Gallus gallus Syntaxin-binding protein 1 (STXBP1)

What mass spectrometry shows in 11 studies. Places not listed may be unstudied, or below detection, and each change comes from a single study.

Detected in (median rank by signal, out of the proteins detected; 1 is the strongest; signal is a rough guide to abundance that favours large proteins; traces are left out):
• brain — rank 110 of 6300 (1 study)
• chondrogenic micromass culture — rank 1100 of 5900 (1 study)
• bursa of Fabricius (Gallus gallus with Reticuloendotheliosis virus) — rank 1200 of 5600 (1 study)
• embryonic fibroblasts — rank 860 of 2300 (1 study)
• breast muscle — rank 800 of 1300 (1 study)
• DT40 cells — rank 1600 of 5100 (2 studies, 1300 to 2000)
• midbrain — rank 2200 of 5800 (1 study)
• liver — rank 2600 of 5300 (1 study)

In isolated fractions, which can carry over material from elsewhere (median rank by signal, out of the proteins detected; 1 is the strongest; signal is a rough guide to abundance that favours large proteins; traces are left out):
• pectoralis major muscle, sarcoplasmic reticulum — rank 140 of 1700 (1 study)

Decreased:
• day 6 vs day 1 of chondrogenic culture, in chondrogenic micromass cultures from chicken embryonic limb bud chondroprogenitor cells: 2.2-fold (n=3)

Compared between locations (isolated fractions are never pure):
• migrasomes (collagen) vs cell body, in Gallus gallus embryo cells: 2-fold higher (n=3)